RAC3, Rac family small GTPase 3, Sus scrofa

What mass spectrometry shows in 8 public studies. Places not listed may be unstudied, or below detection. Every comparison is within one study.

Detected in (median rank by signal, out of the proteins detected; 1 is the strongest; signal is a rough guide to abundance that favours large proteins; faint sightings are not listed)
• caudate nucleus | rank 160 of 5100 (1 study)
• pancreatic ductal organoids | rank 360 of 8300 (1 study)
• cerebral cortex | rank 270 of 4600 (1 study)
• pituitary gland | rank 1200 of 6400 (1 study)
• pancreas | rank 1300 of 6900 (1 study)
• lung | rank 2500 of 6100 (1 study)
• granulosa cells | rank 2900 of 4300 (1 study)

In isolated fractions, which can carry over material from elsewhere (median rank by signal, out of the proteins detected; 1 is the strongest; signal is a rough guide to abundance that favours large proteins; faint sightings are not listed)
• stomach, decellularized extracellular matrix | rank 180 of 660 (1 study)

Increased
• 360 days vs 60 days of age, in backfat of Ningxiang barrow pigs: 1.3x (n=3)